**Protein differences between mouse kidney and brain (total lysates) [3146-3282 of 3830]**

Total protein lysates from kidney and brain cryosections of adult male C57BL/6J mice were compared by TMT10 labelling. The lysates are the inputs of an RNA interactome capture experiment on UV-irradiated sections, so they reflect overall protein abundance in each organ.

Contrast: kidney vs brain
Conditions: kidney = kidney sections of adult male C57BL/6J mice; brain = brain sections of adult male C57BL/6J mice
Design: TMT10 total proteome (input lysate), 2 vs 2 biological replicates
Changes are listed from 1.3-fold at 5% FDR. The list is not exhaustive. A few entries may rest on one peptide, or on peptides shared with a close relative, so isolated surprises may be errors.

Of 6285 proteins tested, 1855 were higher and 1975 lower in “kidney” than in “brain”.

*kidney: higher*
Lamp1 [P11438]: 1.6-fold; Gstm1 [A2AE89]: 1.6-fold; Pgd [Q9DCD0]: 1.6-fold; Prpf38b [Q80SY5]: 1.6-fold; Ndufaf7 [Q9CWG8]: 1.6-fold; Mocs1 [Q5RKZ7]: 1.6-fold; Pex10 [B1AUE5]: 1.6-fold; Rpl12 [P35979]: 1.6-fold.
Copg1 [Q9QZE5]: 1.6-fold; Nipsnap3b [Q9CQE1]: 1.6-fold; Scaf1 [Q5U4C3]: 1.6-fold; Rpl36a [P83882]: 1.6-fold; Paics [Q9DCL9]: 1.6-fold; Zc3h18 [G3X8T2]: 1.6-fold; Rpl35a [O55142]: 1.6-fold; Timm44 [O35857]: 1.6-fold.
Aoc3 [O70423]: 1.6-fold; Rcc1 [Q6PFB2]: 1.6-fold; Aspa [Q8R3P0]: 1.6-fold; Erap1 [Q9EQH2]: 1.6-fold; Pycr3 [Q9DCC4]: 1.6-fold; Coq3 [Q8BMS4]: 1.6-fold; Tm9sf2 [P58021]: 1.6-fold; Rrp15 [Q9CYX7]: 1.6-fold.
Pik3ap1 [Q9EQ32]: 1.6-fold; Slc4a2 [A0A0R4J101]: 1.6-fold; Habp2 [E9Q092]: 1.6-fold; Map2k3 [O09110]: 1.6-fold; Srrm2 [Q8BTI8]: 1.6-fold; Plxnb2 [B2RXS4]: 1.6-fold; Dld [O08749]: 1.6-fold; Calr [B2MWM9]: 1.6-fold.
Rps20 [P60867]: 1.6-fold; Ap1s1 [D3YXN0]: 1.6-fold; Ift46 [Q9DB07]: 1.6-fold; Athl1 [F6QM56]: 1.6-fold; Ndufa4 [Q62425]: 1.6-fold; Ascc2 [Q91WR3]: 1.6-fold; Nrp1 [P97333]: 1.6-fold; Cstf1 [Q99LC2]: 1.6-fold.
Rps15 [D3YTQ9]: 1.6-fold; Pelp1 [Q9DBD5]: 1.6-fold; Mocs2 [A0A0R4J206]: 1.6-fold; Ccdc47 [Q9D024]: 1.6-fold; Gstt1 [Q64471]: 1.6-fold; Gldc [Q91W43]: 1.6-fold; Prkcsh [O08795]: 1.5-fold; Ftl1 [P29391]: 1.5-fold.
Tspan9 [A0A0J9YTS4]: 1.5-fold; Cox6b1 [P56391]: 1.5-fold; Eif3b [Q8JZQ9]: 1.5-fold; Ddc [O88533]: 1.5-fold; Atp5f1e [P56382]: 1.5-fold; Tcirg1 [Q9JHF5]: 1.5-fold; Sco2 [Q8VCL2]: 1.5-fold; Atp6v1h [Q8BVE3]: 1.5-fold.
Rnps1 [Q99M28]: 1.5-fold; Nsdhl [Q3US15]: 1.5-fold; Hspa5 [P20029]: 1.5-fold; Cars2 [Q8BYM8]: 1.5-fold; Eef2 [P58252]: 1.5-fold; Ephx1 [E9PWK1]: 1.5-fold; Suclg1 [Q9WUM5]: 1.5-fold; Zfp780b [E9Q2S6]: 1.5-fold.
Hmgb1 [A0A0J9YUZ4]: 1.5-fold; Erbb2ip [B2RUJ2]: 1.5-fold; Cab39l [Q9DB16]: 1.5-fold; Thoc2 [B1AZI6]: 1.5-fold.

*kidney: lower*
Phospho2 [Q9D9M5]: 1.8-fold; Plgrkt [Q9D3P8]: 1.8-fold; Atg3 [Q9CPX6]: 1.8-fold; Strbp [Q91WM1]: 1.8-fold; Plekha5 [A0A0N4SWD7]: 1.8-fold; Aplp2 [Q06335]: 1.8-fold; Mcf2l [D3YUF4]: 1.8-fold; Agl [F8VPN4]: 1.8-fold; Ap3s1 [Q3U8S0]: 1.8-fold; Aldoa [P05064]: 1.8-fold; Gnb2 [E9QKR0]: 1.8-fold; Wnk1 [P83741]: 1.8-fold; Clip1 [D3Z2Z1]: 1.8-fold; Zfyve1 [Q810J8]: 1.8-fold; Rab3gap1 [Q80UJ7]: 1.8-fold.
Trappc6b [Q9D289]: 1.8-fold; Atp6v1c1 [Q9Z1G3]: 1.8-fold; Ube2q1 [Q7TSS2]: 1.8-fold; Ilf3 [Q9Z1X4]: 1.8-fold; Dipk2a [Q3USZ8]: 1.8-fold; Mtcl1 [Q3UHU5]: 1.8-fold; Mlst8 [Q9DCJ1]: 1.8-fold; Gpd2 [Q64521]: 1.8-fold; Strip1 [Q8C079]: 1.8-fold; Camsap3 [Q80VC9]: 1.8-fold; Ctif [E9Q1U6]: 1.8-fold; Serpinb1a [Q9D154]: 1.8-fold; Dennd5a [A0A0R4J1B6]: 1.8-fold; Cse1l [Q9ERK4]: 1.8-fold; Cops2 [P61202]: 1.8-fold.
Prox1 [P48437]: 1.8-fold; Uhrf1bp1 [B2KF50]: 1.8-fold; Xpo7 [Q9EPK7]: 1.8-fold; Vps33a [Q9D2N9]: 1.8-fold; Dnajc7 [Q9QYI3]: 1.8-fold; Nisch [Q80TM9]: 1.8-fold; Dctn4 [Q8CBY8]: 1.8-fold; Sparcl1 [P70663]: 1.8-fold; Vat1 [Q499X4]: 1.8-fold; Pgp [Q8CHP8]: 1.8-fold; Nudt9 [A2AH27]: 1.8-fold; Tbpl1 [P62340]: 1.8-fold; Ptp4a1 [B9EKL6]: 1.8-fold; Chchd6 [Q91VN4]: 1.8-fold; Dnah2 [D3Z667]: 1.8-fold.
Agpat5 [Q9D1E8]: 1.8-fold; Stx6 [A0A0A6YXG0]: 1.8-fold; Gpt2 [Q8BGT5]: 1.8-fold; Slc25a46 [Q9CQS4]: 1.8-fold; Dock10 [Q8BZN6]: 1.8-fold; Rab35 [Q3U0T9]: 1.8-fold; Aldh5a1 [B2RS41]: 1.8-fold; Ralgapa1 [Q6GYP7]: 1.8-fold; Nub1 [A0A0G2JGQ4]: 1.8-fold; Inpp5j [A0A075B6D7]: 1.8-fold; Tbcc [A0A0R4J0M1]: 1.8-fold; Ptpn9 [O35239]: 1.8-fold; Slc6a2 [O55192]: 1.8-fold; Myh10 [Q5SV64]: 1.8-fold; 5730455P16Rik [B1AQG3]: 1.8-fold.
Syvn1 [A0A0R4J1R1]: 1.8-fold; Hspa8 [P63017]: 1.8-fold; Dnaja4 [Q9JMC3]: 1.8-fold; Pdp1 [A2AJP9]: 1.8-fold; Tmem68 [Q9D850]: 1.8-fold; Ube3c [Q80U95]: 1.8-fold; Ankmy2 [Q3TPE9]: 1.8-fold; Nup62 [Q5FWJ9]: 1.8-fold; Gpi [P06745]: 1.8-fold.